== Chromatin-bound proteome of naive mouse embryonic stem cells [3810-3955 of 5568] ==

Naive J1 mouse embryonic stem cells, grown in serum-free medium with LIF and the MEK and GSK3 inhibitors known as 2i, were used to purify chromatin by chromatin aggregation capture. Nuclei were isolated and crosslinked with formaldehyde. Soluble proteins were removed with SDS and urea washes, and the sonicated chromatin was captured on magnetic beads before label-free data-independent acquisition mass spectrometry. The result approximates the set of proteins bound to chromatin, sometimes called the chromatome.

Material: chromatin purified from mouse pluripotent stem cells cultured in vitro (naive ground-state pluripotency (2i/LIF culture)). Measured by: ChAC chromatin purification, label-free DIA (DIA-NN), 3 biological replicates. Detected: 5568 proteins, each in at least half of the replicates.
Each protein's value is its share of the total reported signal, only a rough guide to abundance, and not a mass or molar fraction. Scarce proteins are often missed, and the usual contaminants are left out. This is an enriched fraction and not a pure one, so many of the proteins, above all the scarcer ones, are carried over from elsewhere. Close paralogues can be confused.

3810. Acaa2, 3-ketoacyl-CoA thiolase, mitochondrial [Q8BWT1] | 3.6 ppm, usual location: mitochondrion
3811. Spr, Sepiapterin reductase [Q64105] | 3.6 ppm, usual location: cytoplasm
3812. Prpsap2, Phosphoribosyl pyrophosphate synthase-associated protein 2 [Q8R574] | 3.6 ppm
3813. Psmd6, 26S proteasome non-ATPase regulatory subunit 6 [Q99JI4] | 3.6 ppm
3814. Pc, Pyruvate carboxylase, mitochondrial [Q05920] | 3.6 ppm, usual location: mitochondrion
3815. Arhgef18, Rho guanine nucleotide exchange factor 18 [Q6P9R4] | 3.6 ppm, usual location: cytoplasm and cytoskeleton
3816. Brcc3, Lys-63-specific deubiquitinase BRCC36 [P46737] | 3.6 ppm, usual location: nucleus and cytoplasm
3817. Cybc1, Cytochrome b-245 chaperone 1 [Q3TYS2] | 3.6 ppm, usual location: endoplasmic reticulum
3818. Cdyl, Chromodomain Y-like protein [Q9WTK2] | 3.6 ppm, usual location: nucleus and chromosome
3819. Nefh, Neurofilament heavy polypeptide [P19246] | 3.6 ppm, usual location: cytoplasm and cytoskeleton
3820. Slain2, SLAIN motif-containing protein 2 [Q8CI08] | 3.6 ppm, usual location: cytoplasm and cytoskeleton
3821. Lgals3, Galectin-3 [P16110] | 3.6 ppm, usual location: cytoplasm and nucleus
3822. Polr2l, DNA-directed RNA polymerases I, II, and III subunit RPABC5 [P62876] | 3.6 ppm, usual location: nucleus and nucleolus
3823. Pmm1, Phosphomannomutase 1 [O35621] | 3.6 ppm, usual location: cytoplasm
3824. Naa30, N-alpha-acetyltransferase 30 [Q8CES0] | 3.6 ppm, usual location: cytoplasm and nucleus
3825. AU041133, Expressed sequence AU041133 [A0A0J9YVH3] | 3.6 ppm
3826. Lrrfip2, Leucine-rich repeat flightless-interacting protein 2 [Q91WK0] | 3.6 ppm
3827. Vps18, Vacuolar protein sorting-associated protein 18 homolog [Q8R307] | 3.6 ppm, usual location: late endosome membrane and lysosome
3828. Prr14l, Proline-rich 14-like [E9Q7C4] | 3.6 ppm
3829. Mcts2, Malignant T-cell-amplified sequence 2 [Q9CQ21] | 3.6 ppm, found in 2 of 3, usual location: cytoplasm
3830. Rims2, Regulating synaptic membrane exocytosis protein 2 [Q9EQZ7] | 3.6 ppm, usual location: synapse and synaptosome
3831. Stat1, Signal transducer and activator of transcription 1 [P42225] | 3.6 ppm, usual location: cytoplasm and nucleus
3832. Anapc4, Anaphase-promoting complex subunit 4 [Q91W96] | 3.6 ppm, usual location: nucleus
3833. Ext2, Exostosin-2 [P70428] | 3.6 ppm, usual location: Golgi and endoplasmic reticulum
3834. Bcorl1, BCL-6 corepressor-like protein 1 [A2AQH4] | 3.6 ppm, usual location: nucleus
3835. Thap4, Peroxynitrite isomerase THAP4 [Q6P3Z3] | 3.6 ppm, usual location: cytoplasm and nucleus
3836. Tjp3, Tight junction protein ZO-3 [Q9QXY1] | 3.5 ppm, usual location: cell membrane and cell junction
3837. Acbd4, Acyl-Coenzyme A-binding domain-containing 4 [A2AHR2] | 3.5 ppm
3838. Tm9sf2, Transmembrane 9 superfamily member 2 [P58021] | 3.5 ppm, usual location: endosome membrane and Golgi
3839. Sdf2l1, Stromal cell-derived factor 2-like protein 1 [Q9ESP1] | 3.5 ppm, usual location: endoplasmic reticulum
3840. Magi1, Membrane-associated guanylate kinase, WW and PDZ domain-containing protein 1 [Q6RHR9] | 3.5 ppm, usual location: cytoplasm and cell membrane
3841. Dctn6, Dynactin subunit 6 [Q9WUB4] | 3.5 ppm, usual location: cytoplasm and cytoskeleton
3842. Nudt5, ADP-sugar pyrophosphatase [Q9JKX6] | 3.5 ppm, usual location: nucleus
3843. Blvrb, Flavin reductase (NADPH) [Q923D2] | 3.5 ppm, usual location: cytoplasm
3844. Gprasp2, G-protein coupled receptor-associated sorting protein 2 [Q8BUY8] | 3.5 ppm
3845. Lancl2, LanC-like protein 2 [Q9JJK2] | 3.5 ppm, usual location: nucleus and cytoplasm
3846. Rras, Ras-related protein R-Ras [P10833] | 3.5 ppm, usual location: cell membrane
3847. Map2k2, Dual specificity mitogen-activated protein kinase kinase 2 [Q63932] | 3.5 ppm, usual location: cytoplasm and membrane
3848. Stk3, Serine/threonine-protein kinase 3 [Q9JI10] | 3.5 ppm, usual location: cytoplasm and nucleus
3849. Atat1, Alpha-tubulin N-acetyltransferase 1 [Q8K341] | 3.5 ppm, usual location: cytoplasm and membrane
3850. Stk25, Serine/threonine-protein kinase 25 [Q9Z2W1] | 3.5 ppm, usual location: cytoplasm and Golgi
3851. Ntn1, Netrin-1 [O09118] | 3.5 ppm, usual location: secreted and cytoplasm
3852. Ccdc167, Coiled-coil domain-containing protein 167 [Q9D162] | 3.5 ppm, usual location: membrane
3853. Traf4, TNF receptor-associated factor 4 [Q61382] | 3.5 ppm, usual location: cytoplasm and nucleus
3854. Decr2, Peroxisomal 2,4-dienoyl-CoA reductase [(3E)-enoyl-CoA-producing] [Q9WV68] | 3.5 ppm, usual location: peroxisome
3855. Slc7a6, Y+L amino acid transporter 2 [Q8BGK6] | 3.5 ppm, usual location: cell membrane
3856. Naa16, N-alpha-acetyltransferase 16, NatA auxiliary subunit [Q9DBB4] | 3.5 ppm
3857. Akr1e2, 1,5-anhydro-D-fructose reductase [Q9DCT1] | 3.5 ppm, usual location: cytoplasm
3858. Pde4dip, Myomegalin [Q80YT7] | 3.5 ppm, usual location: cytoplasm and cytoskeleton
3859. Tpm4, Tropomyosin alpha-4 chain [Q6IRU2] | 3.5 ppm, usual location: cytoplasm and cytoskeleton
3860. Csrp1, Cysteine and glycine-rich protein 1 [P97315] | 3.5 ppm, usual location: nucleus
3861. Hmgcr, 3-hydroxy-3-methylglutaryl-coenzyme A reductase [Q01237] | 3.5 ppm, usual location: endoplasmic reticulum and peroxisome
3862. Cep104, Centrosomal protein of 104 kDa [Q80V31] | 3.5 ppm, usual location: cell projection and cilium
3863. Pfkm, ATP-dependent 6-phosphofructokinase, muscle type [P47857] | 3.5 ppm, usual location: cytoplasm and cell projection
3864. Mrpl40, Large ribosomal subunit protein mL40 [Q9Z2Q5] | 3.5 ppm, usual location: mitochondrion
3865. Ccdc88a, Girdin [Q5SNZ0] | 3.5 ppm, usual location: cell membrane and cytoplasm
3866. Znf507, Zinc finger protein 507 [Q6ZPY5] | 3.5 ppm, usual location: nucleus
3867. Mapk14, Mitogen-activated protein kinase 14 [P47811] | 3.5 ppm, usual location: cytoplasm and nucleus
3868. Uck2, Uridine-cytidine kinase 2 [Q99PM9] | 3.5 ppm
3869. Fkbp2, Peptidyl-prolyl cis-trans isomerase FKBP2 [P45878] | 3.5 ppm, usual location: endoplasmic reticulum
3870. Lancl1, Glutathione S-transferase LANCL1 [O89112] | 3.5 ppm, usual location: cytoplasm and cell membrane
3871. Mrpl13, Large ribosomal subunit protein uL13m [Q9D1P0] | 3.5 ppm, usual location: mitochondrion
3872. Kin, DNA/RNA-binding protein KIN17 [Q8K339] | 3.5 ppm, usual location: nucleus and cytoplasm
3873. Secisbp2, Selenocysteine insertion sequence-binding protein 2 [Q3U1C4] | 3.5 ppm, usual location: cytoplasm and nucleus
3874. Rbis, Ribosomal biogenesis factor [Q0VG62] | 3.5 ppm, usual location: nucleus and nucleolus
3875. Snx12, Sorting nexin-12 [O70493] | 3.5 ppm, usual location: membrane
3876. Bach1, Transcription regulator protein BACH1 [P97302] | 3.5 ppm, usual location: nucleus
3877. Crtap, Cartilage-associated protein [Q9CYD3] | 3.5 ppm, usual location: secreted and extracellular space
3878. Usf2, Upstream stimulatory factor 2 [Q64705] | 3.5 ppm, usual location: nucleus
3879. Rmnd5a, E3 ubiquitin-protein ligase RMND5A [Q80YQ8] | 3.5 ppm, usual location: nucleus and nucleoplasm
3880. Nek3, Serine/threonine-protein kinase Nek3 [Q9R0A5] | 3.5 ppm, usual location: cytoplasm and cell projection
3881. Cripto, Teratocarcinoma-derived growth factor [P51865] | 3.5 ppm, usual location: cell membrane and secreted
3882. Pigw, Glucosaminyl-phosphatidylinositol-acyltransferase PIGW [Q8C398] | 3.5 ppm, usual location: endoplasmic reticulum
3883. Cdc45, Cell division control protein 45 homolog [Q9Z1X9] | 3.4 ppm, usual location: nucleus
3884. Alg10b, Dol-P-Glc:Glc(2)Man(9)GlcNAc(2)-PP-Dol alpha-1,2-glucosyltransferase [Q3UGP8] | 3.4 ppm, usual location: endoplasmic reticulum
3885. Zfp266, Zinc finger protein 266 [E9Q2S7] | 3.4 ppm
3886. Phf21a, PHD finger protein 21A [Q6ZPK0] | 3.4 ppm, usual location: nucleus
3887. Gse1, Genetic suppressor element 1 [Q3U3C9] | 3.4 ppm
3888. Hip1r, Huntingtin-interacting protein 1-related protein [Q9JKY5] | 3.4 ppm, usual location: cytoplasm and perinuclear region
3889. Banp, Protein BANP [Q8VBU8] | 3.4 ppm, usual location: nucleus and cytoplasm
3890. Pbk, Lymphokine-activated killer T-cell-originated protein kinase [Q9JJ78] | 3.4 ppm
3891. Aasdhppt, L-aminoadipate-semialdehyde dehydrogenase-phosphopantetheinyl transferase [Q9CQF6] | 3.4 ppm, usual location: cytoplasm and cytosol
3892. Crkl, Crk-like protein [P47941] | 3.4 ppm
3893. Rad51ap1, RAD51-associated protein 1 [Q8C551] | 3.4 ppm, found in 2 of 3, usual location: chromosome and nucleus
3894. Syngr1, Synaptogyrin-1 [O55100] | 3.4 ppm, usual location: cytoplasmic vesicle and secretory vesicle
3895. Pex16, Peroxisomal membrane protein PEX16 [Q91XC9] | 3.4 ppm, usual location: peroxisome
3896. Mrps17, Small ribosomal subunit protein uS17m [Q9CQE3] | 3.4 ppm, usual location: mitochondrion
3897. Mtfr1l, Mitochondrial fission regulator 1-like [Q9CWE0] | 3.4 ppm, usual location: mitochondrion
3898. Stmn1, Stathmin [P54227] | 3.4 ppm, usual location: cytoplasm and cytoskeleton
3899. Jcad, Junctional cadherin 5-associated protein [Q5DTX6] | 3.4 ppm, usual location: cell junction and adherens junction
3900. Tom1, Target of Myb1 membrane trafficking protein [O88746] | 3.4 ppm, usual location: cytoplasm and endosome membrane
3901. Ubr7, Putative E3 ubiquitin-protein ligase UBR7 [Q8BU04] | 3.4 ppm, found in 2 of 3
3902. Kifc3, Kinesin-like protein KIFC3 [O35231] | 3.4 ppm, usual location: cytoplasm and cytoskeleton
3903. Ubac2, Ubiquitin-associated domain-containing protein 2 [Q8R1K1] | 3.4 ppm, usual location: endoplasmic reticulum
3904. Smtn, Smoothelin [Q921U8] | 3.4 ppm, usual location: cytoplasm and cytoskeleton
3905. Aldh9a1, 4-trimethylaminobutyraldehyde dehydrogenase [Q9JLJ2] | 3.4 ppm, usual location: cytoplasm and cytosol
3906. Acad8, Isobutyryl-CoA dehydrogenase, mitochondrial [Q9D7B6] | 3.4 ppm, usual location: mitochondrion
3907. Hs1bp3, HCLS1-binding protein 3 [Q3TC93] | 3.4 ppm
3908. Nectin2, Nectin-2 [P32507] | 3.4 ppm, usual location: cell membrane
3909. Ric8a, Chaperone Ric-8A [Q3TIR3] | 3.4 ppm, usual location: cytoplasm and cell cortex
3910. Flywch1, FLYWCH-type zinc finger-containing protein 1 [Q8CI03] | 3.4 ppm, usual location: nucleus and chromosome
3911. Xpot, Exportin-T [Q9CRT8] | 3.4 ppm, usual location: nucleus and cytoplasm
3912. Galk2, N-acetylgalactosamine kinase [Q68FH4] | 3.4 ppm
3913. Acap2, Arf-GAP with coiled-coil, ANK repeat and PH domain-containing protein 2 [Q6ZQK5] | 3.4 ppm, usual location: endosome membrane and cell membrane
3914. Tssc4, U5 small nuclear ribonucleoprotein TSSC4 [Q9JHE7] | 3.4 ppm, usual location: nucleus and cytoplasm
3915. Rngtt, mRNA-capping enzyme [O55236] | 3.4 ppm, usual location: nucleus
3916. Gemin2, Gem-associated protein 2 [Q9CQQ4] | 3.4 ppm, usual location: nucleus and gem
3917. Atp6v1e1, V-type proton ATPase subunit E 1 [P50518] | 3.3 ppm, usual location: apical cell membrane and cytoplasmic vesicle
3918. Znf513, Zinc finger protein 513 [Q6PD29] | 3.3 ppm, usual location: nucleus
3919. Agrn, Agrin [A2ASQ1] | 3.3 ppm, usual location: synapse and cell membrane
3920. Pros1, Vitamin K-dependent protein S [Q08761] | 3.3 ppm, found in 2 of 3, usual location: secreted
3921. Lrpap1, Alpha-2-macroglobulin receptor-associated protein [P55302] | 3.3 ppm, usual location: rough endoplasmic reticulum lumen and endoplasmic reticulum
3922. Mccc2, Methylcrotonoyl-CoA carboxylase beta chain, mitochondrial [Q3ULD5] | 3.3 ppm, usual location: mitochondrion
3923. Kdm1b, Lysine-specific histone demethylase 1B [Q8CIG3] | 3.3 ppm, usual location: nucleus and chromosome
3924. Mcm9, DNA helicase MCM9 [Q2KHI9] | 3.3 ppm, usual location: nucleus and chromosome
3925. Rpap1, RNA polymerase II-associated protein 1 [Q80TE0] | 3.3 ppm, usual location: nucleus
3926. Nme4, Nucleoside diphosphate kinase, mitochondrial [Q9WV84] | 3.3 ppm, found in 2 of 3, usual location: mitochondrion
3927. Nid1, Nidogen-1 [P10493] | 3.3 ppm, usual location: secreted and extracellular space
3928. Kit, Mast/stem cell growth factor receptor Kit [P05532] | 3.3 ppm, usual location: cell membrane and cytoplasm
3929. Gsto1, Glutathione S-transferase omega-1 [O09131] | 3.3 ppm, usual location: cytoplasm and cytosol
3930. Rptor, Regulatory-associated protein of mTOR [Q8K4Q0] | 3.3 ppm, usual location: cytoplasm and lysosome
3931. Pus7, Pseudouridylate synthase 7 homolog [Q91VU7] | 3.3 ppm, usual location: nucleus
3932. Chchd2, Coiled-coil-helix-coiled-coil-helix domain-containing protein 2 [Q9D1L0] | 3.3 ppm, usual location: nucleus and mitochondrion
3933. Naa20, N-alpha-acetyltransferase 20 [P61600] | 3.3 ppm, usual location: cytoplasm and nucleus
3934. Bmp2k, BMP-2-inducible protein kinase [Q91Z96] | 3.3 ppm, usual location: nucleus
3935. Slbp, Histone RNA hairpin-binding protein [P97440] | 3.3 ppm, usual location: cytoplasm and nucleus
3936. Lamb1, Laminin subunit beta-1 [P02469] | 3.3 ppm, usual location: secreted and extracellular space
3937. Pcbp3, Poly(rC)-binding protein 3 [P57722] | 3.3 ppm, usual location: cytoplasm
3938. Babam2, BRISC and BRCA1-A complex member 2 [Q8K3W0] | 3.3 ppm, usual location: cytoplasm and nucleus
3939. Dhtkd1, 2-oxoadipate dehydrogenase complex component E1 [A2ATU0] | 3.3 ppm, usual location: mitochondrion
3940. Cdc42bpb, Serine/threonine-protein kinase MRCK beta [Q7TT50] | 3.3 ppm, usual location: cytoplasm and cell membrane
3941. Pikfyve, 1-phosphatidylinositol 3-phosphate 5-kinase [Q9Z1T6] | 3.3 ppm, usual location: endosome membrane and early endosome membrane
3942. B4galt1, Beta-1,4-galactosyltransferase 1 [P15535] | 3.3 ppm, usual location: Golgi and cell membrane
3943. Mapk3, Mitogen-activated protein kinase 3 [Q63844] | 3.3 ppm, usual location: cytoplasm and nucleus
3944. Map4k5, Mitogen-activated protein kinase kinase kinase kinase 5 [Q8BPM2] | 3.3 ppm, usual location: cytoplasm
3945. Aven, Cell death regulator Aven [Q9D9K3] | 3.3 ppm, usual location: endomembrane system
3946. Lgals1, Galectin-1 [P16045] | 3.3 ppm, usual location: secreted and extracellular space
3947. Iap, IgE-binding protein [P03975] | 3.3 ppm
3948. Inpp5f, Phosphatidylinositide phosphatase SAC2 [Q8CDA1] | 3.3 ppm, usual location: membrane and clathrin-coated pit
3949. Sqle, Squalene monooxygenase [P52019] | 3.3 ppm, usual location: microsome membrane and endoplasmic reticulum
3950. Zfp617, Zfp617 protein [Q91WM0] | 3.3 ppm
3951. Fabp3, Fatty acid-binding protein, heart [P11404] | 3.3 ppm, found in 2 of 3, usual location: cytoplasm
3952. Zbed6, Zinc finger BED domain-containing protein 6 [D2EAC2] | 3.3 ppm, usual location: nucleus and nucleolus
3953. Rps6kb1, Ribosomal protein S6 kinase beta-1 [Q8BSK8] | 3.3 ppm, usual location: cytoplasm and synapse
3954. Arhgap35, Rho GTPase-activating protein 35 [Q91YM2] | 3.3 ppm, usual location: cytoplasm and cytoskeleton
3955. Ndrg1, Protein NDRG1 [Q62433] | 3.3 ppm, usual location: cytoplasm and cytosol